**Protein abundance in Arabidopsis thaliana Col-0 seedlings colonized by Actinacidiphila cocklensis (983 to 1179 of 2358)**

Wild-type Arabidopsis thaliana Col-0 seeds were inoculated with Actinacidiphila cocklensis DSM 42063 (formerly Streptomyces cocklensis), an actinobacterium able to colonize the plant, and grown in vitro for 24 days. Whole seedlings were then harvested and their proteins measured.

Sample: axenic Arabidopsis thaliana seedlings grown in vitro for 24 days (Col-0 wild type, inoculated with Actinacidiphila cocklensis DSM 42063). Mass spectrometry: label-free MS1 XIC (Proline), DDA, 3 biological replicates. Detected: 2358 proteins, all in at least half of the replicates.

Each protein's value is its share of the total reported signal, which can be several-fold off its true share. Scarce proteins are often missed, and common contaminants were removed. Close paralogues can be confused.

| Rank | Symbol | Protein | Matched species | Share (ppm) |
| --- | --- | --- | --- | --- |
| 983 | TRX5 | Thioredoxin H5 | Arabidopsis thaliana | 100 |
| 984 | PME18 | Pectinesterase/pectinesterase inhibitor 18 | Arabidopsis thaliana | 100 |
| 985 | UGT74F2 | UDP-glycosyltransferase 74F2 | Arabidopsis thaliana | 100 |
| 986 | BFRUCT3 | Acid beta-fructofuranosidase 3, vacuolar | Arabidopsis thaliana | 100 |
| 987 | RHM1 | Trifunctional UDP-glucose 4,6-dehydratase/UDP-4-keto-6-deoxy-D-glucose 3,5-epimerase/UDP-4-keto-L-rhamnose-reductase RHM1 | Arabidopsis thaliana | 100 |
| 988 | RPL15A | Large ribosomal subunit protein eL15z | Arabidopsis thaliana | 100 |
| 989 | GAPCP1 | Glyceraldehyde-3-phosphate dehydrogenase GAPCP1, chloroplastic | Arabidopsis thaliana | 100 |
| 990 | CBSX2 | CBS domain-containing protein CBSX2, chloroplastic | Arabidopsis thaliana | 100 |
| 991 | PBE2 | Proteasome subunit beta type-5-B | Arabidopsis thaliana | 100 |
| 992 | RPS30A | Small ribosomal subunit protein eS30z/eS30y/eS30x | Arabidopsis thaliana | 100 |
| 993 | At1g76010 | Alba DNA/RNA-binding protein | Arabidopsis thaliana | 100 |
| 994 | At1g60420 | Probable nucleoredoxin 1 | Arabidopsis thaliana | 100 |
| 995 | FOLD2 | Bifunctional protein FolD 2 | Arabidopsis thaliana | 100 |
| 996 | At3g12800 | Peroxisomal 2,4-dienoyl-CoA reductase [(3E)-enoyl-CoA-producing] | Arabidopsis thaliana | 100 |
| 997 | IPP1 | Isopentenyl-diphosphate Delta-isomerase I, chloroplastic | Arabidopsis thaliana | 100 |
| 998 | RCCR | Red chlorophyll catabolite reductase, chloroplastic | Arabidopsis thaliana | 100 |
| 999 | RH37 | DEAD-box ATP-dependent RNA helicase 37 | Arabidopsis thaliana | 100 |
| 1000 | IAR4 | Pyruvate dehydrogenase E1 component subunit alpha-2, mitochondrial | Arabidopsis thaliana | 100 |
| 1001 | SKU5 | Monocopper oxidase-like protein SKU5 | Arabidopsis thaliana | 100 |
| 1002 | UGT73B1 | UDP-glycosyltransferase 73B1 | Arabidopsis thaliana | 100 |
| 1003 | PAB8 | Polyadenylate-binding protein 8 | Arabidopsis thaliana | 100 |
| 1004 | RABA2C | Ras-related protein RABA2c | Arabidopsis thaliana | 100 |
| 1005 | FUM2 | Fumarate hydratase 2 | Arabidopsis thaliana | 100 |
| 1006 | CORI3 | Cystine lyase CORI3 | Arabidopsis thaliana | 100 |
| 1007 | At1g57770 | FAD/NAD(P)-binding oxidoreductase family protein | Arabidopsis thaliana | 100 |
| 1008 | ISPH | 4-hydroxy-3-methylbut-2-enyl diphosphate reductase, chloroplastic | Arabidopsis thaliana | 100 |
| 1009 | RPN5A | 26S proteasome non-ATPase regulatory subunit 12 homolog A | Arabidopsis thaliana | 100 |
| 1010 | ACP3 | Acyl carrier protein 3, chloroplastic | Arabidopsis thaliana | 100 |
| 1011 | At5g45170 | Haloacid dehalogenase-like hydrolase (HAD) superfamily protein | Arabidopsis thaliana | 100 |
| 1012 | AOC4 | Allene oxide cyclase 4, chloroplastic | Arabidopsis thaliana | 100 |
| 1013 | IPMS1 | 2-isopropylmalate synthase 1, chloroplastic | Arabidopsis thaliana | 100 |
| 1014 | ATJ2 | Chaperone protein dnaJ 2 | Arabidopsis thaliana | 99 |
| 1015 | SPP2 | Probable sucrose-phosphatase 2 | Arabidopsis thaliana | 99 |
| 1016 | RPL13AD | Large ribosomal subunit protein uL13w | Arabidopsis thaliana | 99 |
| 1017 | CAC3 | Acetyl-coenzyme A carboxylase carboxyl transferase subunit alpha, chloroplastic | Arabidopsis thaliana | 98 |
| 1018 | At4g09670 | Uncharacterized oxidoreductase At4g09670 | Arabidopsis thaliana | 98 |
| 1019 | OSCA3.1 | Hyperosmolality-gated Ca2+ permeable channel 3.1 | Arabidopsis thaliana | 98 |
| 1020 | PGL3 | 6-phosphogluconolactonase 3, chloroplastic | Arabidopsis thaliana | 98 |
| 1021 | AGAL1 | Alpha-galactosidase 1 | Arabidopsis thaliana | 98 |
| 1022 | VHA-d1 | V-type proton ATPase subunit d1 | Arabidopsis thaliana | 98 |
| 1023 | RPT1A | 26S proteasome regulatory subunit 7 homolog A | Arabidopsis thaliana | 98 |
| 1024 | CP12-1 | Calvin cycle protein CP12-1, chloroplastic | Arabidopsis thaliana | 97 |
| 1025 | RPL31 | Large ribosomal subunit protein bL31c | Arabidopsis thaliana | 97 |
| 1026 | UPP | Uracil phosphoribosyltransferase, chloroplastic | Arabidopsis thaliana | 97 |
| 1027 | RPN1B | 26S proteasome non-ATPase regulatory subunit 2 homolog B | Arabidopsis thaliana | 97 |
| 1028 | RPN7 | 26S proteasome non-ATPase regulatory subunit 6 homolog | Arabidopsis thaliana | 97 |
| 1029 | NSP5 | Thiohydroximate-O-sulfate sulfur/sulfate-lyase (nitrile-forming) NSP5 | Arabidopsis thaliana | 96 |
| 1030 | PAG1 | Proteasome subunit alpha type-3 | Arabidopsis thaliana | 96 |
| 1031 | GSH3 | Probable glutamate dehydrogenase 3 | Arabidopsis thaliana | 95 |
| 1032 | CYP74A | Allene oxide synthase, chloroplastic | Arabidopsis thaliana | 95 |
| 1033 | IPP2 | Isopentenyl-diphosphate Delta-isomerase II, chloroplastic | Arabidopsis thaliana | 95 |
| 1034 | RAF1.1 | Rubisco accumulation factor 1.1, chloroplastic | Arabidopsis thaliana | 95 |
| 1035 | RPL37AB | Large ribosomal subunit protein eL43z | Arabidopsis thaliana | 95 |
| 1036 | APT3 | Adenine phosphoribosyltransferase 3 | Arabidopsis thaliana | 95 |
| 1037 | RPL17 | Large ribosomal subunit protein bL17c | Arabidopsis thaliana | 95 |
| 1038 | NAD-ME2 | NAD-dependent malic enzyme 2, mitochondrial | Arabidopsis thaliana | 95 |
| 1039 | DUT | Deoxyuridine 5'-triphosphate nucleotidohydrolase | Arabidopsis thaliana | 95 |
| 1040 | CCT4 | T-complex protein 1 subunit delta | Arabidopsis thaliana | 95 |
| 1041 | RABA1E | Ras-related protein RABA1e | Arabidopsis thaliana | 94 |
| 1042 | APS4 | ATP sulfurylase 4, chloroplastic | Arabidopsis thaliana | 94 |
| 1043 | RH11 | DEAD-box ATP-dependent RNA helicase 11 | Arabidopsis thaliana | 94 |
| 1044 | AHASS1 | Acetolactate synthase small subunit 1, chloroplastic | Arabidopsis thaliana | 94 |
| 1045 | ATJ3 | Chaperone protein dnaJ 3 | Arabidopsis thaliana | 94 |
| 1046 | At2g45990 | unknown protein | Arabidopsis thaliana | 93 |
| 1047 | FAP1 | Fatty-acid-binding protein 1 | Arabidopsis thaliana | 93 |
| 1048 | At1g14345 | NAD(P)-linked oxidoreductase superfamily protein | Arabidopsis thaliana | 93 |
| 1049 | At2g21385 | unknown protein. | Arabidopsis thaliana | 93 |
| 1050 | PHB2 | Prohibitin-2, mitochondrial | Arabidopsis thaliana | 92 |
| 1051 | NIA1 | Nitrate reductase [NADH] 1 | Arabidopsis thaliana | 91 |
| 1052 | NAD-ME1 | NAD-dependent malic enzyme 1, mitochondrial | Arabidopsis thaliana | 91 |
| 1053 | PBC1 | Proteasome subunit beta type-3-A | Arabidopsis thaliana | 91 |
| 1054 | CCT5 | T-complex protein 1 subunit epsilon | Arabidopsis thaliana | 91 |
| 1055 | At5g27470 | Serine--tRNA ligase, cytoplasmic | Arabidopsis thaliana | 91 |
| 1056 | IPMS2 | 2-isopropylmalate synthase 2, chloroplastic | Arabidopsis thaliana | 90 |
| 1057 | SAL1 | 3'(2'),5'-bisphosphate nucleotidase 1 | Arabidopsis thaliana | 90 |
| 1058 | At5g35170 | Adenylate kinase 5, chloroplastic | Arabidopsis thaliana | 90 |
| 1059 | CBR2 | NADH-cytochrome b5 reductase-like protein | Arabidopsis thaliana | 90 |
| 1060 | PORC | Protochlorophyllide reductase C, chloroplastic | Arabidopsis thaliana | 90 |
| 1061 | RPN12A | 26S proteasome non-ATPase regulatory subunit 8 homolog A | Arabidopsis thaliana | 90 |
| 1062 | NAP1;1 | Nucleosome assembly protein 1;1 | Arabidopsis thaliana | 90 |
| 1063 | FAB2 | Stearoyl-[acyl-carrier-protein] 9-desaturase 7, chloroplastic | Arabidopsis thaliana | 90 |
| 1064 | NIT4 | Bifunctional nitrilase/nitrile hydratase NIT4 | Arabidopsis thaliana | 89 |
| 1065 | TIF3A1 | Eukaryotic translation initiation factor 3 subunit A | Arabidopsis thaliana | 89 |
| 1066 | RPS16-1 | Small ribosomal subunit protein bS16cy | Arabidopsis thaliana | 89 |
| 1067 | At4g20830 | Berberine bridge enzyme-like 19 | Arabidopsis thaliana | 89 |
| 1068 | GLB1 | Nitrogen regulatory protein P-II homolog | Arabidopsis thaliana | 89 |
| 1069 | EMB3004 | Bifunctional 3-dehydroquinate dehydratase/shikimate dehydrogenase, chloroplastic | Arabidopsis thaliana | 89 |
| 1070 | HIR1 | Hypersensitive-induced response protein 1 | Arabidopsis thaliana | 89 |
| 1071 | RPP2A | Large ribosomal subunit protein P2z | Arabidopsis thaliana | 89 |
| 1072 | TIF3C1 | Eukaryotic translation initiation factor 3 subunit C | Arabidopsis thaliana | 88 |
| 1073 | ACP4 | Acyl carrier protein 4, chloroplastic | Arabidopsis thaliana | 88 |
| 1074 | TIP1-2 | Aquaporin TIP1-2 | Arabidopsis thaliana | 88 |
| 1075 | SHM3 | Serine hydroxymethyltransferase 3, chloroplastic | Arabidopsis thaliana | 88 |
| 1076 | LYSA2 | Diaminopimelate decarboxylase 2, chloroplastic | Arabidopsis thaliana | 87 |
| 1077 | GWD1 | Alpha-glucan water dikinase 1, chloroplastic | Arabidopsis thaliana | 87 |
| 1078 | HEL | Hevein-like preproprotein | Arabidopsis thaliana | 87 |
| 1079 | At5g08650 | Translation factor GUF1 homolog, chloroplastic | Arabidopsis thaliana | 87 |
| 1080 | YCF54 | Protein YCF54, chloroplastic | Arabidopsis thaliana | 87 |
| 1081 | At2g27730 | Uncharacterized protein At2g27730, mitochondrial | Arabidopsis thaliana | 86 |
| 1082 | KTI5 | Kunitz trypsin inhibitor 5 | Arabidopsis thaliana | 86 |
| 1083 | RPL27 | Large ribosomal subunit protein bL27c | Arabidopsis thaliana | 86 |
| 1084 | At2g43945 | unknown protein | Arabidopsis thaliana | 86 |
| 1085 | RHM3 | Trifunctional UDP-glucose 4,6-dehydratase/UDP-4-keto-6-deoxy-D-glucose 3,5-epimerase/UDP-4-keto-L-rhamnose-reductase RHM3 | Arabidopsis thaliana | 86 |
| 1086 | At3g12345 | unknown protein | Arabidopsis thaliana | 86 |
| 1087 | HISN4 | Imidazole glycerol phosphate synthase hisHF, chloroplastic | Arabidopsis thaliana | 86 |
| 1088 | AIM1 | Peroxisomal fatty acid beta-oxidation multifunctional protein AIM1 | Arabidopsis thaliana | 86 |
| 1089 | RPL27B | Large ribosomal subunit protein eL27y | Arabidopsis thaliana | 86 |
| 1090 | At5g05010 | Coatomer subunit delta | Arabidopsis thaliana | 86 |
| 1091 | UGT88A1 | UDP-glycosyltransferase 88A1 | Arabidopsis thaliana | 86 |
| 1092 | RPL29 | Large ribosomal subunit protein uL29c | Arabidopsis thaliana | 86 |
| 1093 | P5CSB | Delta-1-pyrroline-5-carboxylate synthase B | Arabidopsis thaliana | 86 |
| 1094 | CLPR3 | ATP-dependent Clp protease proteolytic subunit-related protein 3, chloroplastic | Arabidopsis thaliana | 85 |
| 1095 | IVD | Isovaleryl-CoA dehydrogenase, mitochondrial | Arabidopsis thaliana | 85 |
| 1096 | At5g63680 | Pyruvate kinase family protein | Arabidopsis thaliana | 85 |
| 1097 | RPE | Ribulose-5-phosphate-3-epimerase, chloroplastic | Arabidopsis thaliana | 85 |
| 1098 | KEA1 | K(+) efflux antiporter 1, chloroplastic | Arabidopsis thaliana | 85 |
| 1099 | SAMN05216259_12538 | Ketol-acid reductoisomerase | Actinacidiphila cocklensis | 85 |
| 1100 | At1g80480 | plastid transcriptionally active 17 | Arabidopsis thaliana | 85 |
| 1101 | At5g13450 | ATP synthase subunit O, mitochondrial | Arabidopsis thaliana | 85 |
| 1102 | CCH | Copper transport protein CCH | Arabidopsis thaliana | 85 |
| 1103 | RHM2 | Trifunctional UDP-glucose 4,6-dehydratase/UDP-4-keto-6-deoxy-D-glucose 3,5-epimerase/UDP-4-keto-L-rhamnose-reductase RHM2 | Arabidopsis thaliana | 85 |
| 1104 | GH3.15 | Indole-3-acetic acid-amido synthetase GH3.15 | Arabidopsis thaliana | 85 |
| 1105 | At3g02200 | Proteasome component (PCI) domain protein | Arabidopsis thaliana | 85 |
| 1106 | At5g47190 | Large ribosomal subunit protein bL19cy | Arabidopsis thaliana | 84 |
| 1107 | ALDH10A8 | Aminoaldehyde dehydrogenase ALDH10A8, chloroplastic | Arabidopsis thaliana | 84 |
| 1108 | ACS | Acetyl-coenzyme A synthetase, chloroplastic/glyoxysomal | Arabidopsis thaliana | 84 |
| 1109 | P2 | NADP-dependent alkenal double bond reductase P2 | Arabidopsis thaliana | 84 |
| 1110 | GAMMACA2 | Gamma carbonic anhydrase 2, mitochondrial | Arabidopsis thaliana | 84 |
| 1111 | IDH2 | Isocitrate dehydrogenase [NAD] regulatory subunit 2, mitochondrial | Arabidopsis thaliana | 84 |
| 1112 | STR9 | Rhodanese-like domain-containing protein 9, chloroplastic | Arabidopsis thaliana | 84 |
| 1113 | CCT3 | T-complex protein 1 subunit gamma | Arabidopsis thaliana | 84 |
| 1114 | CYP26-2 | Peptidyl-prolyl cis-trans isomerase CYP26-2, chloroplastic | Arabidopsis thaliana | 84 |
| 1115 | At3g62530 | ARM repeat superfamily protein | Arabidopsis thaliana | 84 |
| 1116 | At2g21960 | unknown protein | Arabidopsis thaliana | 84 |
| 1117 | At3g11710 | Lysine--tRNA ligase, cytoplasmic | Arabidopsis thaliana | 83 |
| 1118 | ACLA-3 | ATP-citrate synthase alpha chain protein 3 | Arabidopsis thaliana | 83 |
| 1119 | At5g14910 | Heavy metal transport/detoxification superfamily protein | Arabidopsis thaliana | 83 |
| 1120 | At3g47070 | LOCATED IN: thylakoid, chloroplast thylakoid membrane, chloroplast, chloroplast envelope | Arabidopsis thaliana | 83 |
| 1121 | NQR | NADPH:quinone oxidoreductase | Arabidopsis thaliana | 82 |
| 1122 | At2g43610 | Endochitinase At2g43610 | Arabidopsis thaliana | 82 |
| 1123 | RPL19B | Large ribosomal subunit protein eL19z | Arabidopsis thaliana | 82 |
| 1124 | GLYR2 | Glyoxylate/succinic semialdehyde reductase 2, chloroplastic | Arabidopsis thaliana | 82 |
| 1125 | UP3 | Stress-response A/B barrel domain-containing protein UP3 | Arabidopsis thaliana | 82 |
| 1126 | DRP1A | Phragmoplastin DRP1A | Arabidopsis thaliana | 82 |
| 1127 | VHA-d2 | V-type proton ATPase subunit d2 | Arabidopsis thaliana | 82 |
| 1128 | At5g25754 | RNA polymerase I-associated factor PAF67 | Arabidopsis thaliana | 82 |
| 1129 | PAP26 | Bifunctional purple acid phosphatase 26 | Arabidopsis thaliana | 82 |
| 1130 | PBD2 | Proteasome subunit beta type-2-B | Arabidopsis thaliana | 82 |
| 1131 | BPA1 | Binding partner of ACD11 1 | Arabidopsis thaliana | 82 |
| 1132 | PAP10 | Probable plastid-lipid-associated protein 10, chloroplastic | Arabidopsis thaliana | 82 |
| 1133 | DAPF | Diaminopimelate epimerase, chloroplastic | Arabidopsis thaliana | 82 |
| 1134 | XTH7 | Probable xyloglucan endotransglucosylase/hydrolase protein 7 | Arabidopsis thaliana | 81 |
| 1135 | At4g31530 | NAD(P)-binding Rossmann-fold superfamily protein | Arabidopsis thaliana | 81 |
| 1136 | P5CSA | Delta-1-pyrroline-5-carboxylate synthase A | Arabidopsis thaliana | 81 |
| 1137 | RPL35AC | Large ribosomal subunit protein eL33y | Arabidopsis thaliana | 81 |
| 1138 | IGPS | Indole-3-glycerol phosphate synthase, chloroplastic | Arabidopsis thaliana | 81 |
| 1139 | PP2AA3 | Serine/threonine-protein phosphatase 2A 65 kDa regulatory subunit A gamma isoform | Arabidopsis thaliana | 81 |
| 1140 | At4g39970 | Haloacid dehalogenase-like hydrolase domain-containing protein At4g39970 | Arabidopsis thaliana | 81 |
| 1141 | RPL35AB | Large ribosomal subunit protein eL33z | Arabidopsis thaliana | 80 |
| 1142 | RP1 | Pyruvate, phosphate dikinase regulatory protein 1, chloroplastic | Arabidopsis thaliana | 80 |
| 1143 | MTN1 | 5'-methylthioadenosine nucleosidase | Arabidopsis thaliana | 80 |
| 1144 | HISN1B | ATP phosphoribosyltransferase 2, chloroplastic | Arabidopsis thaliana | 80 |
| 1145 | RPS27D | Small ribosomal subunit protein eS27w | Arabidopsis thaliana | 80 |
| 1146 | NCL | Sodium/calcium exchanger NCL | Arabidopsis thaliana | 79 |
| 1147 | HHL1 | Protein HHL1, chloroplastic | Arabidopsis thaliana | 79 |
| 1148 | RPL13 | Large ribosomal subunit protein uL13c | Arabidopsis thaliana | 79 |
| 1149 | NTR1 | Thioredoxin reductase 1, mitochondrial | Arabidopsis thaliana | 79 |
| 1150 | AKR4C10 | Aldo-keto reductase family 4 member C10 | Arabidopsis thaliana | 78 |
| 1151 | NAD7 | NADH dehydrogenase [ubiquinone] iron-sulfur protein 2 | Arabidopsis thaliana | 78 |
| 1152 | GATB | Glutamyl-tRNA(Gln) amidotransferase subunit B, chloroplastic/mitochondrial | Arabidopsis thaliana | 78 |
| 1153 | 4CLL7 | 4-coumarate--CoA ligase-like 7 | Arabidopsis thaliana | 78 |
| 1154 | XYL1 | Alpha-xylosidase 1 | Arabidopsis thaliana | 78 |
| 1155 | VEP1 | 3-oxo-Delta(4,5)-steroid 5-beta-reductase | Arabidopsis thaliana | 77 |
| 1156 | ACP2 | Acyl carrier protein 2, chloroplastic | Arabidopsis thaliana | 77 |
| 1157 | PP2AA2 | Serine/threonine-protein phosphatase 2A 65 kDa regulatory subunit A beta isoform | Arabidopsis thaliana | 77 |
| 1158 | ASE2 | Amidophosphoribosyltransferase 2, chloroplastic | Arabidopsis thaliana | 76 |
| 1159 | CLPP3 | ATP-dependent Clp protease proteolytic subunit 3, chloroplastic | Arabidopsis thaliana | 76 |
| 1160 | EIF4A3 | Eukaryotic initiation factor 4A-III homolog | Arabidopsis thaliana | 76 |
| 1161 | CEQORH | Chloroplast envelope quinone oxidoreductase homolog | Arabidopsis thaliana | 76 |
| 1162 | NAP1;3 | Nucleosome assembly protein 1;3 | Arabidopsis thaliana | 76 |
| 1163 | LTA3 | Dihydrolipoyllysine-residue acetyltransferase component 1 of pyruvate dehydrogenase complex, mitochondrial | Arabidopsis thaliana | 76 |
| 1164 | CSY3 | Citrate synthase 3, peroxisomal | Arabidopsis thaliana | 76 |
| 1165 | At1g62020 | Coatomer subunit alpha-1 | Arabidopsis thaliana | 76 |
| 1166 | At2g35040 | AICARFT/IMPCHase bienzyme family protein | Arabidopsis thaliana | 75 |
| 1167 | At3g03980 | NADPH-dependent aldehyde reductase-like protein, chloroplastic | Arabidopsis thaliana | 75 |
| 1168 | PBE1 | Proteasome subunit beta type-5-A | Arabidopsis thaliana | 75 |
| 1169 | At3g52300 | ATP synthase subunit d, mitochondrial | Arabidopsis thaliana | 74 |
| 1170 | CYSD2 | Bifunctional L-3-cyanoalanine synthase/cysteine synthase D2 | Arabidopsis thaliana | 74 |
| 1171 | CCT2 | T-complex protein 1 subunit beta | Arabidopsis thaliana | 74 |
| 1172 | RABA4C | Ras-related protein RABA4c | Arabidopsis thaliana | 74 |
| 1173 | CYP19-2 | Peptidyl-prolyl cis-trans isomerase CYP19-2 | Arabidopsis thaliana | 74 |
| 1174 | RPN11 | 26S proteasome non-ATPase regulatory subunit 14 homolog | Arabidopsis thaliana | 74 |
| 1175 | PUR7 | Phosphoribosylaminoimidazole-succinocarboxamide synthase, chloroplastic | Arabidopsis thaliana | 73 |
| 1176 | ycf4 | Photosystem I assembly protein Ycf4 | Arabidopsis thaliana | 73 |
| 1177 | At2g20360 | NADH dehydrogenase [ubiquinone] 1 alpha subcomplex subunit 9, mitochondrial | Arabidopsis thaliana | 73 |
| 1178 | RPN8A | 26S proteasome non-ATPase regulatory subunit 7 homolog A | Arabidopsis thaliana | 73 |
| 1179 | IMPA2 | Importin subunit alpha-2 | Arabidopsis thaliana | 73 |